Title: Small ribosomal subunit protein uS8 (rpsH) in Staphylococcus aureus [Q2FW20]

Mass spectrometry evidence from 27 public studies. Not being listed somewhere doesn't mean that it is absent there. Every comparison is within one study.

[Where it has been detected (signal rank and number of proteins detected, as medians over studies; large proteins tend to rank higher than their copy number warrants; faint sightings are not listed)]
- cultured cells	rank 68 of 1300 (22 studies, middle half 32 to 160)

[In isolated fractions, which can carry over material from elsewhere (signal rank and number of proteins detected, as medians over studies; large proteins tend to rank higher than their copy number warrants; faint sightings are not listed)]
- cultured cells, cell surface	rank 86 of 630 (2 studies, 69 to 100)
- cultured cells, cytoplasm	rank 110 of 730 (1 study)
- cultured cells, culture medium	rank 120 of 590 (3 studies, 110 to 140)

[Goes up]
- monensin-resistant mutant 4 vs susceptible parent strain — Staphylococcus aureus USA300 JE2 strains grown in Mueller-Hinton broth — 1.4× (n=2)
- 500 µM 2,2-dipyridyl (6 h) vs untreated — Staphylococcus aureus USA300 LAC wild-type cells grown in TSB — 1.8× (n=3)

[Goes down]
- stationary phase vs exponential phase — Staphylococcus aureus NCTC8325 cultures in Mueller-Hinton broth — 2.2× (n=4)
- A549 cell infection environment vs TSB medium — ciprofloxacin-resistant Staphylococcus aureus (strain NCTC 8325 background) — 2× (n=3)
- cefazolin (16 µg/mL) vs untreated — Staphylococcus aureus USA300 JE2 cultures in BHI broth — 2× (n=3)
- growth on bovine serum vs growth on BHI — Staphylococcus aureus JE2 (MRSA) cultures grown on agar — 3× (n=5)
- growth in milk vs growth on BHI — Staphylococcus aureus JE2 (MRSA) cultures grown on agar — 3.2× (n=5)

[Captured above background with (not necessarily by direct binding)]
- probe Cl-PM-P1 10 µM vs DMSO — probe-labelled Staphylococcus aureus USA300 cells, avidin pull-down — 2.4× (n=4)